Peptidase M20 dimerisation domain-containing protein (PM20D1), Felis catus

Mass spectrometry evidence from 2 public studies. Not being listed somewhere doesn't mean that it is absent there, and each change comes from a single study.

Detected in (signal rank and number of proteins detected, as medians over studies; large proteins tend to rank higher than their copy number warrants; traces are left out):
- blood serum	rank 200 of 1600 (1 study)
- renal cortex	rank 960 of 2600 (1 study)
- renal medulla	rank 1600 of 2400 (1 study)